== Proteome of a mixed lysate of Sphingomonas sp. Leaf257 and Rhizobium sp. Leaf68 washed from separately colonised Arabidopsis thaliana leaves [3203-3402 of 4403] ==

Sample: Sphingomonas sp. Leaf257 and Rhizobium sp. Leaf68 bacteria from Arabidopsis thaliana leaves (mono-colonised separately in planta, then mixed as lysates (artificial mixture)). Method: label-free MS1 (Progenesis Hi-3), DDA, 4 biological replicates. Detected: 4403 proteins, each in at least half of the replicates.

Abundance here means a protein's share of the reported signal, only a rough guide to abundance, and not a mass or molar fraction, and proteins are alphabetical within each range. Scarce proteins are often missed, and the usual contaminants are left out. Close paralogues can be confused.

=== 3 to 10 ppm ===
Gene or accession	Name	Matched species
1736231.3.peg.1009	ATP phosphoribosyltransferase regulatory subunit (EC 2.4.2.17)	Rhizobium sp. Leaf68
1736231.3.peg.1028	hypothetical protein	Rhizobium sp. Leaf68
1736231.3.peg.1041	Exopolyphosphatase (EC 3.6.1.11)	Rhizobium sp. Leaf68
1736231.3.peg.105		Rhizobium sp. Leaf68
1736231.3.peg.1129	Large-conductance mechanosensitive channel	Rhizobium sp. Leaf68
1736231.3.peg.1156	UDP-glucuronate 5'-epimerase (EC 5.1.3.12)	Rhizobium sp. Leaf68
1736231.3.peg.1259	Membrane fusion component of MSF-type tripartite multidrug efflux system	Rhizobium sp. Leaf68
1736231.3.peg.1295	hypothetical protein	Rhizobium sp. Leaf68
1736231.3.peg.1313	Glutamine amidotransferase, class I	Rhizobium sp. Leaf68
1736231.3.peg.1377	hypothetical protein	Rhizobium sp. Leaf68
1736231.3.peg.1441	Response regulator	Rhizobium sp. Leaf68
1736231.3.peg.1445	16 kDa heat shock protein A	Rhizobium sp. Leaf68
1736231.3.peg.150	Similar to phosphoglycolate phosphatase, clustered with ribosomal large subunit pseudouridine synthase C	Rhizobium sp. Leaf68
1736231.3.peg.163	hypothetical protein	Rhizobium sp. Leaf68
1736231.3.peg.1666	Arsenate reductase (EC 1.20.4.4) thioredoxin-coupled, LMWP family	Rhizobium sp. Leaf68
1736231.3.peg.1673	MBL-fold metallo-hydrolase superfamily	Rhizobium sp. Leaf68
1736231.3.peg.1675	hypothetical protein	Rhizobium sp. Leaf68
1736231.3.peg.1711	Ureidoglycolate lyase (EC 4.3.2.3)	Rhizobium sp. Leaf68
1736231.3.peg.1722	Guanine deaminase (EC 3.5.4.3)	Rhizobium sp. Leaf68
1736231.3.peg.1732	Methionine aminopeptidase (EC 3.4.11.18)	Rhizobium sp. Leaf68
1736231.3.peg.1734	hypothetical protein	Rhizobium sp. Leaf68
1736231.3.peg.181	2-C-methyl-D-erythritol 4-phosphate cytidylyltransferase (EC 2.7.7.60) / 2-C-methyl-D-erythritol 2,4-cyclodiphosphate synthase (EC 4.6.1.12)	Rhizobium sp. Leaf68
1736231.3.peg.1810	hypothetical protein	Rhizobium sp. Leaf68
1736231.3.peg.1816	ABC-type amino acid transport/signal transduction system, periplasmic component/domain	Rhizobium sp. Leaf68
1736231.3.peg.1837	Osmolarity sensor protein EnvZ (EC 2.7.3.-)	Rhizobium sp. Leaf68
1736231.3.peg.1864	GDP-L-fucose synthetase (EC 1.1.1.271)	Rhizobium sp. Leaf68
1736231.3.peg.1883	Methyl-accepting chemotaxis sensor/transducer protein	Rhizobium sp. Leaf68
1736231.3.peg.1934	L-carnitine dehydratase/bile acid-inducible protein F	Rhizobium sp. Leaf68
1736231.3.peg.1938	hypothetical protein	Rhizobium sp. Leaf68
1736231.3.peg.1950	FIG001385: N-acetylmuramoyl-L-alanine amidase (EC 3.5.1.28)	Rhizobium sp. Leaf68
1736231.3.peg.1976	EAL domain protein	Rhizobium sp. Leaf68
1736231.3.peg.2116	Oxidoreductase, short-chain dehydrogenase/reductase family	Rhizobium sp. Leaf68
1736231.3.peg.2143	Hypothetical sugar kinase in cluster with indigoidine synthase indA, PfkB family of kinases	Rhizobium sp. Leaf68
1736231.3.peg.2304	Transcription-repair coupling factor	Rhizobium sp. Leaf68
1736231.3.peg.236	putative membrane protein	Rhizobium sp. Leaf68
1736231.3.peg.238	Transcriptional regulator, MerR family	Rhizobium sp. Leaf68
1736231.3.peg.2382	D-alanyl-D-alanine carboxypeptidase (EC 3.4.16.4)	Rhizobium sp. Leaf68
1736231.3.peg.2388	Macrolide-specific efflux protein MacA	Rhizobium sp. Leaf68
1736231.3.peg.2411	hypothetical protein	Rhizobium sp. Leaf68
1736231.3.peg.2437	NAD-dependent formate dehydrogenase delta subunit	Rhizobium sp. Leaf68
1736231.3.peg.2450	dNTP triphosphohydrolase, broad substrate specificity	Rhizobium sp. Leaf68
1736231.3.peg.248	Nucleoside ABC transporter, ATP-binding protein	Rhizobium sp. Leaf68
1736231.3.peg.2548	hypothetical protein	Rhizobium sp. Leaf68
1736231.3.peg.2597	Two-component system sensor histidine kinase	Rhizobium sp. Leaf68
1736231.3.peg.2617	ABC transporter, ATP-binding protein (cluster 1, maltose/g3p/polyamine/iron)	Rhizobium sp. Leaf68
1736231.3.peg.264	Lipid A biosynthesis lauroyl acyltransferase (EC 2.3.1.241)	Rhizobium sp. Leaf68
1736231.3.peg.2655	Periplasmic aromatic aldehyde oxidoreductase, iron-sulfur subunit YagT	Rhizobium sp. Leaf68
1736231.3.peg.2667	hypothetical protein	Rhizobium sp. Leaf68
1736231.3.peg.2695	Dihydrolipoamide acyltransferase component of branched-chain alpha-keto acid dehydrogenase complex (EC 2.3.1.168)	Rhizobium sp. Leaf68
1736231.3.peg.2729	NAD binding oxidoreductase	Rhizobium sp. Leaf68
1736231.3.peg.2730	Fructosyl-amino acid oxidase (EC 1.5.3.-)	Rhizobium sp. Leaf68
1736231.3.peg.2765	L-rhamnose isomerase (EC 5.3.1.14)	Rhizobium sp. Leaf68
1736231.3.peg.2797	Nucleoside ABC transporter, substrate-binding protein	Rhizobium sp. Leaf68
1736231.3.peg.282	hypothetical protein	Rhizobium sp. Leaf68
1736231.3.peg.2829	hypothetical protein	Rhizobium sp. Leaf68
1736231.3.peg.2849	Beta-carotene ketolase	Rhizobium sp. Leaf68
1736231.3.peg.2883	Nitrilotriacetate monooxygenase component A (EC 1.14.13.-)	Rhizobium sp. Leaf68
1736231.3.peg.2920	T6SS component TssB (ImpB/VipA)	Rhizobium sp. Leaf68
1736231.3.peg.2922	T6SS AAA+ chaperone ClpV (TssH)	Rhizobium sp. Leaf68
1736231.3.peg.2926	hypothetical protein	Rhizobium sp. Leaf68
1736231.3.peg.2956	4-hydroxythreonine-4-phosphate dehydrogenase (EC 1.1.1.262)	Rhizobium sp. Leaf68
1736231.3.peg.3035	tRNA threonylcarbamoyladenosine biosynthesis protein TsaB	Rhizobium sp. Leaf68
1736231.3.peg.3139	Prephenate dehydratase (EC 4.2.1.51)	Rhizobium sp. Leaf68
1736231.3.peg.3265	Malto-oligosyltrehalose trehalohydrolase (EC 3.2.1.141)	Rhizobium sp. Leaf68
1736231.3.peg.327	Mlr0789 protein	Rhizobium sp. Leaf68
1736231.3.peg.3297	Prevent host death protein, Phd antitoxin	Rhizobium sp. Leaf68
1736231.3.peg.3447	Thioesterase	Rhizobium sp. Leaf68
1736231.3.peg.3523	3D-(3,5/4)-trihydroxycyclohexane-1,2-dione hydrolase (EC 3.7.1.22)	Rhizobium sp. Leaf68
1736231.3.peg.3549	Proline dipeptidase (EC 3.4.13.9)	Rhizobium sp. Leaf68
1736231.3.peg.3576	Haloacid dehalogenase, type II (EC 3.8.1.2)	Rhizobium sp. Leaf68
1736231.3.peg.3674	Inner membrane component of TAM transport system	Rhizobium sp. Leaf68
1736231.3.peg.3738	ABC transporter, ATP-binding protein	Rhizobium sp. Leaf68
1736231.3.peg.3774	hypothetical protein	Rhizobium sp. Leaf68
1736231.3.peg.3824	Gamma-glutamyl phosphate reductase (EC 1.2.1.41)	Rhizobium sp. Leaf68
1736231.3.peg.3840	CarD-like transcriptional regulator	Rhizobium sp. Leaf68
1736231.3.peg.3854	4Fe-4S dicluster fused with DUF3470	Rhizobium sp. Leaf68
1736231.3.peg.3865	Precorrin-6Y C(5,15)-methyltransferase [decarboxylating] (EC 2.1.1.132)	Rhizobium sp. Leaf68
1736231.3.peg.3869	Precorrin-8X methylmutase (EC 5.4.99.61)	Rhizobium sp. Leaf68
1736231.3.peg.3947	hypothetical protein	Rhizobium sp. Leaf68
1736231.3.peg.4076	Similar to CDP-glucose 4,6-dehydratase (EC 4.2.1.45)	Rhizobium sp. Leaf68
1736231.3.peg.4082	hypothetical protein	Rhizobium sp. Leaf68
1736231.3.peg.4110	hypothetical protein	Rhizobium sp. Leaf68
1736231.3.peg.4149	Endonuclease/exonuclease/phosphatase family protein	Rhizobium sp. Leaf68
1736231.3.peg.4177	Sensor protein BasS/PmrB (activates BasR/PmrA)	Rhizobium sp. Leaf68
1736231.3.peg.4203		Rhizobium sp. Leaf68
1736231.3.peg.4246	D-lactate dehydrogenase (EC 1.1.1.28)	Rhizobium sp. Leaf68
1736231.3.peg.4250	Cupin domain-containing protein	Rhizobium sp. Leaf68
1736231.3.peg.4277	Glucosamine kinase GpsK (EC 2.7.1.8)	Rhizobium sp. Leaf68
1736231.3.peg.43	ATP-dependent DNA helicase RecG (EC 3.6.4.12)	Rhizobium sp. Leaf68
1736231.3.peg.4305	Transcriptional regulator, GntR family	Rhizobium sp. Leaf68
1736231.3.peg.4460	UDP-galactopyranose mutase (EC 5.4.99.9)	Rhizobium sp. Leaf68
1736231.3.peg.4480	Na(+) H(+) antiporter subunit D	Rhizobium sp. Leaf68
1736231.3.peg.4488	hypothetical protein	Rhizobium sp. Leaf68
1736231.3.peg.4531	Cold shock protein of CSP family	Rhizobium sp. Leaf68
1736231.3.peg.4550	hypothetical protein	Rhizobium sp. Leaf68
1736231.3.peg.4551	putative oxidoreductase, nitronate monooxygenase family	Rhizobium sp. Leaf68
1736231.3.peg.4559	hypothetical protein	Rhizobium sp. Leaf68
1736231.3.peg.4632	Two-component system sensor histidine kinase	Rhizobium sp. Leaf68
1736231.3.peg.48	2-hydroxychromene-2-carboxylate isomerase/DsbA-like thioredoxin domain	Rhizobium sp. Leaf68
1736231.3.peg.543	Transcriptional regulator, GntR family	Rhizobium sp. Leaf68
1736231.3.peg.6	ABC transporter, substrate-binding protein (cluster 5, nickel/peptides/opines)	Rhizobium sp. Leaf68
1736231.3.peg.62	Zinc ABC transporter, substrate-binding protein ZnuA	Rhizobium sp. Leaf68
1736231.3.peg.795	hypothetical protein	Rhizobium sp. Leaf68
1736231.3.peg.825	Choline dehydrogenase (EC 1.1.99.1)	Rhizobium sp. Leaf68
1736231.3.peg.836	Sulfate adenylyltransferase subunit 2 (EC 2.7.7.4)	Rhizobium sp. Leaf68
1736231.3.peg.904	Phosphoglycerate mutase family (Rhiz)	Rhizobium sp. Leaf68
1736231.3.peg.909	hypothetical protein	Rhizobium sp. Leaf68
1736231.3.peg.916	1-deoxy-D-xylulose 5-phosphate synthase (EC 2.2.1.7)	Rhizobium sp. Leaf68
1736231.3.peg.947	hypothetical protein	Rhizobium sp. Leaf68
1736231.3.peg.980	hypothetical protein	Rhizobium sp. Leaf68
1736231.3.peg.987	Hydrolase, haloacid dehalogenase-like family	Rhizobium sp. Leaf68
1736231.3.peg.993	16S rRNA (guanine(966)-N(2))-methyltransferase (EC 2.1.1.171)	Rhizobium sp. Leaf68
1736309.3.peg.1000	hypothetical protein	Sphingomonas sp. Leaf257
1736309.3.peg.1004	hypothetical protein	Sphingomonas sp. Leaf257
1736309.3.peg.1063	hypothetical protein	Sphingomonas sp. Leaf257
1736309.3.peg.1141	Ferredoxin reductase	Sphingomonas sp. Leaf257
1736309.3.peg.1165	CzcABC family efflux RND transporter, transmembrane protein	Sphingomonas sp. Leaf257
1736309.3.peg.12	hypothetical protein	Sphingomonas sp. Leaf257
1736309.3.peg.1206	Multicopper oxidase	Sphingomonas sp. Leaf257
1736309.3.peg.1221	MBL-fold metallo-hydrolase superfamily	Sphingomonas sp. Leaf257
1736309.3.peg.1276	hypothetical protein	Sphingomonas sp. Leaf257
1736309.3.peg.1294	TonB-dependent receptor	Sphingomonas sp. Leaf257
1736309.3.peg.1380	hypothetical protein	Sphingomonas sp. Leaf257
1736309.3.peg.1401	hypothetical protein	Sphingomonas sp. Leaf257
1736309.3.peg.1403	Oxygen-independent coproporphyrinogen-III oxidase-like protein YggW	Sphingomonas sp. Leaf257
1736309.3.peg.1489	ADP-ribose pyrophosphatase (EC 3.6.1.13)	Sphingomonas sp. Leaf257
1736309.3.peg.1516	Propionyl-CoA carboxylase carboxyl transferase subunit (EC 6.4.1.3)	Sphingomonas sp. Leaf257
1736309.3.peg.1545	hypothetical protein	Sphingomonas sp. Leaf257
1736309.3.peg.1693	Phage shock protein B	Sphingomonas sp. Leaf257
1736309.3.peg.1758	Malate:quinone oxidoreductase (EC 1.1.5.4)	Sphingomonas sp. Leaf257
1736309.3.peg.179	hypothetical protein	Sphingomonas sp. Leaf257
1736309.3.peg.1812	Uncharacterized protein YhiN	Sphingomonas sp. Leaf257
1736309.3.peg.1831	Lactoylglutathione lyase and related lyases	Sphingomonas sp. Leaf257
1736309.3.peg.1865	hypothetical protein	Sphingomonas sp. Leaf257
1736309.3.peg.1867	UDP-N-acetylenolpyruvoylglucosamine reductase (EC 1.3.1.98)	Sphingomonas sp. Leaf257
1736309.3.peg.1871	UDP-N-acetylmuramoyl-L-alanine--D-glutamate ligase (EC 6.3.2.9)	Sphingomonas sp. Leaf257
1736309.3.peg.1887	hypothetical protein	Sphingomonas sp. Leaf257
1736309.3.peg.1947	Isovaleryl-CoA dehydrogenase (EC 1.3.8.4)	Sphingomonas sp. Leaf257
1736309.3.peg.1967	Glycosyl transferase, group 1	Sphingomonas sp. Leaf257
1736309.3.peg.200	Lipopolysaccharide export system permease protein LptG	Sphingomonas sp. Leaf257
1736309.3.peg.2053	Oxidoreductase, short-chain dehydrogenase/reductase family	Sphingomonas sp. Leaf257
1736309.3.peg.219	Uncharacterized deacetylase	Sphingomonas sp. Leaf257
1736309.3.peg.2338	tRNA pseudouridine(38-40) synthase (EC 5.4.99.12)	Sphingomonas sp. Leaf257
1736309.3.peg.2377	Ribosome association toxin RatA	Sphingomonas sp. Leaf257
1736309.3.peg.2383		Sphingomonas sp. Leaf257
1736309.3.peg.247	hypothetical protein	Sphingomonas sp. Leaf257
1736309.3.peg.2520	Uncharacterized ABC1 family protein XCC_1720	Sphingomonas sp. Leaf257
1736309.3.peg.2540	hypothetical protein	Sphingomonas sp. Leaf257
1736309.3.peg.256	hypothetical protein	Sphingomonas sp. Leaf257
1736309.3.peg.2560	Predicted D-glucarate or D-galactorate regulator, GntR family	Sphingomonas sp. Leaf257
1736309.3.peg.2669	hypothetical protein	Sphingomonas sp. Leaf257
1736309.3.peg.2771	Glutamine cyclotransferase	Sphingomonas sp. Leaf257
1736309.3.peg.2782	sigma-54 dependent DNA-binding response regulator	Sphingomonas sp. Leaf257
1736309.3.peg.2816	hypothetical protein	Sphingomonas sp. Leaf257
1736309.3.peg.2819	Phytoene synthase (EC 2.5.1.32)	Sphingomonas sp. Leaf257
1736309.3.peg.2822	ATP-dependent DNA helicase RecQ	Sphingomonas sp. Leaf257
1736309.3.peg.2902	hypothetical protein	Sphingomonas sp. Leaf257
1736309.3.peg.2904	hypothetical protein	Sphingomonas sp. Leaf257
1736309.3.peg.2945	hypothetical protein	Sphingomonas sp. Leaf257
1736309.3.peg.3010	hypothetical protein	Sphingomonas sp. Leaf257
1736309.3.peg.3031	Adenosylmethionine-8-amino-7-oxononanoate aminotransferase (EC 2.6.1.62)	Sphingomonas sp. Leaf257
1736309.3.peg.3061	16S rRNA (uracil(1498)-N(3))-methyltransferase (EC 2.1.1.193)	Sphingomonas sp. Leaf257
1736309.3.peg.308	hypothetical protein	Sphingomonas sp. Leaf257
1736309.3.peg.3243	probable membrane protein STY4873	Sphingomonas sp. Leaf257
1736309.3.peg.325	DNA topoisomerase IV subunit A (EC 5.99.1.3)	Sphingomonas sp. Leaf257
1736309.3.peg.3252	hypothetical protein	Sphingomonas sp. Leaf257
1736309.3.peg.3343	1-pyrroline-4-hydroxy-2-carboxylate deaminase (EC 3.5.4.22)	Sphingomonas sp. Leaf257
1736309.3.peg.3344	hypothetical protein	Sphingomonas sp. Leaf257
1736309.3.peg.3392	TonB-dependent receptor	Sphingomonas sp. Leaf257
1736309.3.peg.3440	Protein translocase membrane subunit SecG	Sphingomonas sp. Leaf257
1736309.3.peg.3650	Anhydro-N-acetylmuramic acid kinase (EC 2.7.1.170)	Sphingomonas sp. Leaf257
1736309.3.peg.3730		Sphingomonas sp. Leaf257
1736309.3.peg.3742	Beta-mannosidase (EC 3.2.1.25)	Sphingomonas sp. Leaf257
1736309.3.peg.3785	Peptide chain release factor 1	Sphingomonas sp. Leaf257
1736309.3.peg.3909	Chromosome (plasmid) partitioning protein ParA	Sphingomonas sp. Leaf257
1736309.3.peg.3912	tRNA-5-carboxymethylaminomethyl-2-thiouridine(34) synthesis protein MnmE	Sphingomonas sp. Leaf257
1736309.3.peg.3953	Zn-dependent dipeptidase-like protein	Sphingomonas sp. Leaf257
1736309.3.peg.3959	hypothetical protein	Sphingomonas sp. Leaf257
1736309.3.peg.3962	Porphobilinogen deaminase (EC 2.5.1.61)	Sphingomonas sp. Leaf257
1736309.3.peg.397	Dipeptidyl peptidase IV in 4-hydroxyproline catabolic gene cluster	Sphingomonas sp. Leaf257
1736309.3.peg.4065	CzcABC family efflux RND transporter, transmembrane protein	Sphingomonas sp. Leaf257
1736309.3.peg.409	hypothetical protein	Sphingomonas sp. Leaf257
1736309.3.peg.4153	hypothetical protein	Sphingomonas sp. Leaf257
1736309.3.peg.4154	Integration host factor beta subunit	Sphingomonas sp. Leaf257
1736309.3.peg.4265	5-oxoprolinase (EC 3.5.2.9), HyuA-like domain / 5-oxoprolinase (EC 3.5.2.9), HyuB-like domain	Sphingomonas sp. Leaf257
1736309.3.peg.477	4-hydroxyproline epimerase (EC 5.1.1.8)	Sphingomonas sp. Leaf257
1736309.3.peg.482	Ferrous-iron efflux pump FieF	Sphingomonas sp. Leaf257
1736309.3.peg.510	Fructose-1,6-bisphosphatase, GlpX type (EC 3.1.3.11)	Sphingomonas sp. Leaf257
1736309.3.peg.64	UDP-N-acetylglucosamine 2-epimerase (EC 5.1.3.14)	Sphingomonas sp. Leaf257
1736309.3.peg.700	Acetyltransferase, GNAT family	Sphingomonas sp. Leaf257
1736309.3.peg.752	Lysine decarboxylase family	Sphingomonas sp. Leaf257
1736309.3.peg.759	hypothetical protein	Sphingomonas sp. Leaf257
1736309.3.peg.775	Two-component system sensor histidine kinase	Sphingomonas sp. Leaf257
1736309.3.peg.786	Branched-chain alpha-keto acid dehydrogenase, E1 component, beta subunit (EC 1.2.4.4)	Sphingomonas sp. Leaf257
1736309.3.peg.800	Response regulator	Sphingomonas sp. Leaf257
1736309.3.peg.813	predicted 2-keto-3-deoxyxylonate dehydratase	Sphingomonas sp. Leaf257
1736309.3.peg.847	Isochorismate pyruvate-lyase (EC 4.2.99.21)	Sphingomonas sp. Leaf257
1736309.3.peg.85	D-3-phosphoglycerate dehydrogenase (EC 1.1.1.95)	Sphingomonas sp. Leaf257
1736309.3.peg.970	hypothetical protein	Sphingomonas sp. Leaf257
1736309.3.peg.979	ATP-dependent, 3'-5' DNA helicase with strand annealing activity	Sphingomonas sp. Leaf257